# Dif Dorsal-related immunity factor Dif, Drosophila melanogaster

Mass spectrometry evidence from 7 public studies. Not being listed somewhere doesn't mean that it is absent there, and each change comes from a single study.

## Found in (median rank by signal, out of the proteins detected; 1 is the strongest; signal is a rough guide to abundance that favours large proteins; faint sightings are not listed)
- head	#3000 of 5300 (3 studies, 1400 to 3200)
- prepupa	#3700 of 6900 (1 study)
- larva	#3200 of 5000 (1 study)

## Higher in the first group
- POLγ exonuclease-deficient mtDNA mutator vs tamas wild-type control, in whole third instar Drosophila melanogaster larvae: 2× (n=4)
- RpS3 heterozygous mutant vs wild type, in wing imaginal discs of third-instar larvae of Drosophila melanogaster: 2.8× (n=3)

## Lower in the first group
- heterozygous atg2 mutation vs mtDNA mutator alone, in whole third instar Drosophila melanogaster larvae: 1.7× (n=4)
- additional heterozygous Xrp1 M2-73 mutation vs RpS3 heterozygous mutant alone, in wing imaginal discs of third-instar larvae of Drosophila melanogaster: 1.8× (n=3)

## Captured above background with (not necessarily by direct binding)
- MIM-Emerald pull-down vs yw control pull-down, in anti-GFP pull-downs from salivary glands of third instar Drosophila melanogaster larvae: 6.7× (n=4)